**Proteins of clathrin-coated vesicles purified from Arabidopsis thaliana suspension-cultured cells (rows 1–171 of 3438)**

Clathrin-coated vesicles carry material inward from the plasma membrane by clathrin-mediated endocytosis and move cargo along post-Golgi routes such as trafficking toward the vacuole. Here they were isolated from undifferentiated Arabidopsis suspension-cultured cells by a differential centrifugation scheme that includes a deuterium/Ficoll density gradient. The purified vesicle proteins were separated by SDS-PAGE, digested in-gel with trypsin and identified by shotgun mass spectrometry, with amounts estimated from spectral counts.

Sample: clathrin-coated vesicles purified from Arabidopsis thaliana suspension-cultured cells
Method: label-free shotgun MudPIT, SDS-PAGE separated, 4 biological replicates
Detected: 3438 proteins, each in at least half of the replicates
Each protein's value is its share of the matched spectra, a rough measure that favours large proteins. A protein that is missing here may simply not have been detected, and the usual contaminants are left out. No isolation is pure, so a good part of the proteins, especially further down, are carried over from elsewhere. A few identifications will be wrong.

Rank	Gene name	Accession	Protein name	Share (ppm)	Detected in	Annotated in
1	CHC2	Q0WLB5	Clathrin heavy chain 2	100000	4/4	cytoplasmic vesicle membrane and membrane
2	CHC1	Q0WNJ6	Clathrin heavy chain 1	27000	4/4	cytoplasmic vesicle membrane and membrane
3	At1g60070	Q9ZUI6	AP-1 complex subunit gamma-2	15000	4/4	Golgi and cytoplasmic vesicle
4	GAMMA-ADR	Q84K16	AP-1 complex subunit gamma-1	13000	4/4	Golgi and cytoplasmic vesicle
5	BETAB-AD	Q9SUS3	Beta-adaptin-like protein B	12000	4/4	Golgi and cytoplasmic vesicle
6	At1g31730	Q8L7A9	AP-4 complex subunit epsilon	9700	4/4	Golgi and membrane
7	CLC2	O04209	Clathrin light chain 2	9300	4/4	cell membrane and cytoplasmic vesicle membrane
8	EPSIN1	Q8VY07	Clathrin interactor EPSIN 1	9200	4/4	Golgi and prevacuolar compartment
9	AP1M2	O22715	AP-1 complex subunit mu-2	8600	4/4	Golgi and early endosome membrane
10	At1g21660	AT1G21660	Chaperone DnaJ-domain superfamily protein	8200	4/4	
11	At1g07920	AT1G07920	Elongation factor 1-alpha	8200	3/4	
12	At2g20760	Q9SKU1	Clathrin light chain 1	8100	4/4	cytoplasmic vesicle membrane and membrane
13	AP4M	Q9SB50	AP-4 complex subunit mu	7800	4/4	Golgi and membrane
14	At2g25430	Q8LF20	Putative clathrin assembly protein At2g25430	7100	4/4	membrane and clathrin-coated pit
15	MTV1	Q9C5H4	Protein MODIFIED TRANSPORT TO THE VACUOLE 1	7000	4/4	Golgi and cytoplasmic vesicle
16	VHA-A	O23654	V-type proton ATPase catalytic subunit A	6600	4/4	vacuole
17	SAC9	Q7XZU0	Probable phosphoinositide phosphatase SAC9	5900	4/4	
18	At4g32285	Q8S9J8	Probable clathrin assembly protein At4g32285	5800	4/4	membrane and clathrin-coated pit
19	At3g51890	F4J5M9	Clathrin light chain 3	5800	4/4	cytoplasmic vesicle membrane and membrane
20	TMK3	Q9SIT1	Receptor-like kinase TMK3	5600	4/4	membrane
21	EPSIN2	Q67YI9	Clathrin interactor EPSIN 2	5300	4/4	Golgi and cytoplasmic vesicle
22	BETAA-AD	Q9LDK9	Beta-adaptin-like protein A	5300	4/4	Golgi and cytoplasmic vesicle
23	At3g16760	AT3G16760	Tetratricopeptide repeat (TPR)-like superfamily protein	5200	4/4	
24	ALPHAC-AD	Q8LPK4	AP-2 complex subunit alpha-2	5000	4/4	membrane and coated pit
25	ALPHA-ADR	Q8LPL6	AP-2 complex subunit alpha-1	4900	4/4	membrane and coated pit
26	VHA-B3/VHA-B1	Q8W4E2	V-type proton ATPase subunit B3	4800	4/4	vacuole
27	SCYL2B	Q9C9H8	SCY1-like protein 2 B	4500	4/4	Golgi and prevacuolar compartment membrane
28	VSR4	Q56ZQ3	Vacuolar-sorting receptor 4	4500	4/4	membrane and Golgi
29	AP2M	O23140	AP-2 complex subunit mu	4100	4/4	cell membrane and membrane
30	ARP1	P17094	Large ribosomal subunit protein uL3z	4000	4/4	cytoplasm
31	VSR1	P93026	Vacuolar-sorting receptor 1	3900	4/4	membrane and Golgi
32	TPP2	F4JVN6	Tripeptidyl-peptidase 2	3900	4/4	
33	At2g01600	Q8LBH2	Putative clathrin assembly protein At2g01600	3800	4/4	membrane and clathrin-coated pit
34	AHA1	P20649	ATPase 1, plasma membrane-type	3700	4/4	cell membrane
35	SKU5	Q9SU40	Monocopper oxidase-like protein SKU5	3700	4/4	secreted and cell wall
36	At4g20720	AT4G20720	dentin sialophosphoprotein-related	3700	4/4	
37	CPK21	Q9ZSA2	Calcium-dependent protein kinase 21	3600	4/4	cell membrane
38	AVP1	P31414	Pyrophosphate-energized vacuolar membrane proton pump 1	3500	4/4	vacuole and endosome membrane
39	SH3P2	Q8VWF1	SH3 domain-containing protein 2	3400	4/4	cytoplasm and cytoplasmic vesicle
40	HSP70-1	P22953	Heat shock 70 kDa protein 1	3300	4/4	cytoplasm and cytosol
41	HIR1	Q9FM19	Hypersensitive-induced response protein 1	3300	4/4	cell membrane
42	AAP19-1	Q8LEZ8	AP-1 complex subunit sigma-1	3300	4/4	Golgi and cytoplasmic vesicle
43	RPL4A	Q9SF40	Large ribosomal subunit protein uL4z	3100	4/4	
44	AUXI1	Q9SU08	Auxilin-related protein 1	3100	4/4	cell membrane and Golgi
45	AT1G54920	AT1G54920	unknown protein	3000	4/4	
46	ACT7	P53492	Actin-7	3000	4/4	cytoplasm and cytoskeleton
47	999999	999999	Trypsin	3000	2/4	
48	SNX1	Q9FG38	Sorting nexin 1	2900	4/4	cytoplasm and endosome membrane
49	ENO2	P25696	Bifunctional enolase 2/transcriptional activator	2900	4/4	cytoplasm and cytosol
50	BETAC-AD	O81742	Beta-adaptin-like protein C	2800	4/4	Golgi and cytoplasmic vesicle
51	At3g02880	Q9M8T0	Probable inactive receptor kinase At3g02880	2800	4/4	membrane
52	TOL9	Q8L860	TOM1-like protein 9	2700	4/4	cytoplasm and membrane
53	TOL6	O80910	TOM1-like protein 6	2700	4/4	endosome and multivesicular body
54	RPL5A	Q8LBI1	Large ribosomal subunit protein uL18z	2600	4/4	cytoplasm and nucleus
55	PDC2	Q9FFT4	Pyruvate decarboxylase 2	2600	4/4	
56	AT3G49490.1	AT3G49490.1	unknown protein	2600	4/4	
57	At4g20830	Q9SVG4	Berberine bridge enzyme-like 19	2500	4/4	secreted and cell wall
58	LTA2	Q9SQI8	Dihydrolipoyllysine-residue acetyltransferase component 4 of pyruvate dehydrogenase complex, chloroplastic	2500	4/4	plastid and chloroplast
59	RPL7AB	Q9LZH9	Large ribosomal subunit protein eL8y	2400	4/4	
60	RPS3A	Q9SIP7	Small ribosomal subunit protein uS3z	2400	4/4	
61	RPS8A	Q93VG5	Small ribosomal subunit protein eS8z	2400	4/4	
62	RPN1A	Q9SIV2	26S proteasome non-ATPase regulatory subunit 2 homolog A	2400	4/4	nucleus and cytoplasm
63	EHD2	B3LF48	EH domain-containing protein 2	2300	4/4	endosome membrane and cell membrane
64	RPT5A	Q9SEI2	26S proteasome regulatory subunit 6A homolog A	2200	4/4	cytoplasm and nucleus
65	BAG7	Q9LVA0	BAG family molecular chaperone regulator 7	2200	4/4	endoplasmic reticulum
66	RPL6C	Q9C9C5	Large ribosomal subunit protein eL6x	2200	4/4	
67	At4g12770	Q0WQ57	Auxilin-related protein 2	2200	4/4	cytoplasm
68	SNX2B	B9DFS6	Sorting nexin 2B	2100	4/4	cytoplasm and endosome membrane
69	EPSIN3	Q93YP4	Clathrin interactor EPSIN 3	2100	4/4	Golgi and cytoplasmic vesicle
70	IAR4	Q8H1Y0	Pyruvate dehydrogenase E1 component subunit alpha-2, mitochondrial	2100	4/4	mitochondrion
71	AT5G62690.1	AT5G62690.1		2100	3/4	
72	TET3	Q9M1E7	Tetraspanin-3	2100	4/4	cell membrane
73	VHA-a1	Q8RWZ7	V-type proton ATPase subunit a1	2100	4/4	vacuole and Golgi
74	At1g04820	AT1G04820	tubulin alpha-4 chain	2000	3/4	
75	RPS27AB	P59232	Ubiquitin-ribosomal protein eS31y fusion protein	2000	3/4	cytoplasm and nucleus
76	RPS27AA/RUB1	P59271	Ubiquitin-ribosomal protein eS31z fusion protein	2000	2/4	cytoplasm and nucleus
77	OSCA3.1	Q9C8G5	Hyperosmolality-gated Ca2+ permeable channel 3.1	2000	3/4	membrane
78	VHA-E1	Q39258	V-type proton ATPase subunit E1	2000	4/4	vacuole
79	At4g31140	Q9M088	Glucan endo-1,3-beta-glucosidase 5	2000	4/4	cell membrane
80	RPL18AB	P51418	Large ribosomal subunit protein eL20y	1900	4/4	
81	RPL9B	P49209	Large ribosomal subunit protein uL6z/uL6y	1900	4/4	
82	SYP132	Q8VZU2	Syntaxin-132	1900	4/4	cell membrane
83	RPP0B	Q42112	Large ribosomal subunit protein uL10y	1900	4/4	
84	RPL4D	P49691	Large ribosomal subunit protein uL4y	1900	4/4	
85	RPS3AA	Q9CAV0	Small ribosomal subunit protein eS1z	1900	4/4	cytoplasm
86	MS1	O50008	5-methyltetrahydropteroyltriglutamate--homocysteine methyltransferase 1	1800	4/4	cytoplasm and cytosol
87	AP1M1	Q9SAC9	AP-1 complex subunit mu-1	1800	4/4	Golgi and cytoplasmic vesicle
88	SKS2	Q9FHN6	Monocopper oxidase-like protein SKS2	1800	4/4	cell membrane
89	SWEETIE	F4HRS2	Protein SWEETIE	1800	4/4	
90	VPS45	O49048	Vacuolar protein sorting-associated protein 45 homolog	1800	4/4	Golgi and early endosome
91	VAMP727	Q9M376	Vesicle-associated membrane protein 727	1800	4/4	early endosome membrane and endosome membrane
92	VAC14	Q9ZU97	Protein VAC14 homolog	1800	4/4	cytoplasm and vacuole
93	RPSaA	Q08682	Small ribosomal subunit protein uS2z	1800	4/4	cytoplasm
94	VHA-C	Q9SDS7	V-type proton ATPase subunit C	1800	4/4	vacuole
95	TMN12	F4JRE0	Transmembrane 9 superfamily member 12	1800	4/4	endosome membrane and Golgi
96	RPL7B	P60040	Large ribosomal subunit protein uL30y	1700	4/4	
97	SHM4	O23254	Serine hydroxymethyltransferase 4	1700	4/4	cytoplasm
98	PME1	Q43867	Pectinesterase 1	1700	4/4	secreted and cell wall
99	TIF4A-2	P41377	Eukaryotic initiation factor 4A-2	1700	4/4	cytoplasm
100	GDPDL4	Q9FJ62	Glycerophosphodiester phosphodiesterase GDPDL4	1700	4/4	cell membrane
101	MIK2	Q8VZG8	MDIS1-interacting receptor like kinase 2	1700	4/4	cell membrane
102	NHL3	Q9FNH6	NDR1/HIN1-like protein 3	1700	4/4	cell membrane
103	VAMP722	P47192	Vesicle-associated membrane protein 722	1700	4/4	cell membrane and early endosome membrane
104	PDH2	Q38799	Pyruvate dehydrogenase E1 component subunit beta-1, mitochondrial	1700	4/4	mitochondrion
105	CPK3	Q42479	Calcium-dependent protein kinase 3	1700	4/4	cytoplasm and nucleus
106	VHA-H	Q9LX65	V-type proton ATPase subunit H	1700	4/4	vacuole
107	RBL15	Q8LB17	Rhomboid-like protein 15	1700	4/4	membrane
108	VHA-d2	Q9LHA4	V-type proton ATPase subunit d2	1700	4/4	vacuole
109	OPT3	O23482	Oligopeptide transporter 3	1600	4/4	membrane
110	RPN6	Q9LP45	26S proteasome non-ATPase regulatory subunit 11 homolog	1600	4/4	
111	FLA2	Q9SU13	Fasciclin-like arabinogalactan protein 2	1600	4/4	cell membrane
112	AT5G62700.1	AT5G62700.1	tubulin beta chain 3	1600	3/4	
113	At1g64760	Q6NKW9	Glucan endo-1,3-beta-glucosidase 8	1600	4/4	secreted and cell wall
114	At3g62290	AT3G62290	AT3G62290 protein	1600	4/4	
115	GAPC2	Q9FX54	Glyceraldehyde-3-phosphate dehydrogenase GAPC2, cytosolic	1600	3/4	cytoplasm and nucleus
116	DJ1A	Q9FPF0	Protein DJ-1 homolog A	1600	4/4	cytoplasm and cytosol
117	RPS6A	O48549	Small ribosomal subunit protein eS6z	1600	4/4	
118	At5g61820	AT5G61820	FUNCTIONS IN: molecular_function unknown	1600	4/4	
119	RPS9B	Q9LXG1	Small ribosomal subunit protein uS4z	1600	4/4	
120	EIF4A1	P41376	Eukaryotic initiation factor 4A-1	1600	4/4	cytoplasm
121	RPL5B	P49227	Large ribosomal subunit protein uL18y	1500	4/4	cytoplasm and nucleus
122	HIR2	Q9CAR7	Hypersensitive-induced response protein 2	1500	4/4	cell membrane
123	PERK1	Q9LV48	Proline-rich receptor-like protein kinase PERK1	1500	4/4	cell membrane
124	RPT6A	Q9C5U3	26S proteasome regulatory subunit 8 homolog A	1500	4/4	cytoplasm and nucleus
125	RPT1A	Q9SSB5	26S proteasome regulatory subunit 7 homolog A	1500	4/4	cytoplasm and nucleus
126	RPN5A	Q9FIB6	26S proteasome non-ATPase regulatory subunit 12 homolog A	1500	4/4	cytoplasm and nucleus
127	TIF3C1	O49160	Eukaryotic translation initiation factor 3 subunit C	1500	4/4	cytoplasm
128	ASNAP2	Q9SPE6	Alpha-soluble NSF attachment protein 2	1500	4/4	membrane
129	LOS1	Q9ASR1	Elongation factor 2	1500	4/4	cytoplasm
130	RPT3	Q9SEI4	26S proteasome regulatory subunit 6B homolog	1400	4/4	cytoplasm and nucleus
131	TUBB6	P29514	Tubulin beta-6 chain	1400	4/4	cytoplasm and cytoskeleton
132	At2g36580	AT2G36580	Pyruvate kinase family protein	1400	4/4	
133	HIR4	Q9FHM7	Hypersensitive-induced response protein 4	1400	4/4	cell membrane
134	ACA8	Q9LF79	Calcium-transporting ATPase 8, plasma membrane-type	1400	3/4	cell membrane
135	VHA-d1	Q9LJI5	V-type proton ATPase subunit d1	1400	4/4	vacuole
136	RPL13B	P41127	Large ribosomal subunit protein eL13z	1400	4/4	cytoplasm
137	RPL18B	P42791	Large ribosomal subunit protein eL18y	1400	4/4	cytoplasm
138	AT5G19770.1	AT5G19770.1	tubulin alpha-3	1300	3/4	
139	TIF3E1	Q9C5Z3	Eukaryotic translation initiation factor 3 subunit E	1300	4/4	cytoplasm and nucleus
140	RPS5B	P51427	Small ribosomal subunit protein uS7y	1300	4/4	
141	RPT4B	Q9MAK9	26S proteasome regulatory subunit S10B homolog B	1300	3/4	cytoplasm and nucleus
142	RPN3A	Q9LNU4	26S proteasome non-ATPase regulatory subunit 3 homolog A	1300	4/4	
143	RPN12A	Q9SGW3	26S proteasome non-ATPase regulatory subunit 8 homolog A	1300	4/4	
144	RLK902	Q9LVI6	Probable inactive receptor kinase RLK902	1300	3/4	cell membrane
145	VHA-a3	Q8W4S4	V-type proton ATPase subunit a3	1300	4/4	vacuole
146	TUFA	Q9ZT91	Elongation factor Tu, mitochondrial	1300	4/4	mitochondrion
147	BIG	Q9SRU2	Auxin transport protein BIG	1300	3/4	membrane
148	AHA2	P19456	ATPase 2, plasma membrane-type	1300	4/4	cell membrane
149	TUBB9	P29517	Tubulin beta-9 chain	1300	4/4	cytoplasm and cytoskeleton
150	MAG5	Q9FGK9	Protein transport protein SEC16A homolog	1200	4/4	Golgi and endoplasmic reticulum
151	At5g58090	Q93Z08	Glucan endo-1,3-beta-glucosidase 6	1200	4/4	cell membrane
152	EHD1	Q94CF0	EH domain-containing protein 1	1200	4/4	endosome membrane and cell membrane
153	ABCG36	Q9XIE2	ABC transporter G family member 36	1200	3/4	cell membrane and Golgi
154	RPL11A/RPL11B	P42795	Large ribosomal subunit protein uL5z	1200	4/4	nucleus and cytoplasm
155	TUBB7	P29515	Tubulin beta-7 chain	1200	4/4	cytoplasm and cytoskeleton
156	At5g24010	Q9FLW0	Probable receptor-like protein kinase At5g24010	1200	4/4	membrane
157	At4g13350	AT4G13350	Uncharacterized protein AT4g13350	1200	4/4	
158	RPS3AB	Q42262	Small ribosomal subunit protein eS1y	1200	4/4	cytoplasm
159	VDAC3	Q9SMX3	Mitochondrial outer membrane protein porin 3	1200	4/4	cell membrane and mitochondrion
160	ABCA2	Q84K47	ABC transporter A family member 2	1200	4/4	membrane
161	METK4	Q9LUT2	S-adenosylmethionine synthase 4	1100	4/4	cytoplasm
162	SYP71	Q9SF29	Syntaxin-71	1100	4/4	membrane
163	RPL8A	P46286	Large ribosomal subunit protein uL2z	1100	4/4	cytoplasm
164	At5g08690	P83484	ATP synthase subunit beta-2, mitochondrial	1100	4/4	mitochondrion
165	SBT1.8	Q9ZUF6	Subtilisin-like protease SBT1.8	1100	4/4	secreted
166	RPT4A	Q9SEI3	26S proteasome regulatory subunit 10B homolog A	1100	4/4	cytoplasm and nucleus
167	At2g20010	AT2G20010	Protein of unknown function (DUF810)	1100	4/4	
168	BCB	Q07488	Blue copper protein	1100	4/4	cell membrane
169	AIR12	Q94BT2	Auxin-induced in root cultures protein 12	1100	4/4	cell membrane
170	RPL14B	Q9T043	Large ribosomal subunit protein eL14y	1100	3/4	
171	BSK6	Q9M324	Serine/threonine-protein kinase BSK6	1100	4/4	cell membrane

The two clathrin heavy chains lead the list, followed by clathrin light chains and subunits of the AP-1, AP-2 and AP-4 adaptor complexes, together with EPSIN1, EPSIN2 and several putative clathrin assembly proteins. Vacuolar-sorting receptors VSR1 and VSR4 and V-type ATPase subunits are among the likely cargo or membrane passengers. The preparation is an enriched fraction rather than a pure one, so abundant cytosolic proteins such as elongation factor 1-alpha and ribosomal proteins also appear near the top.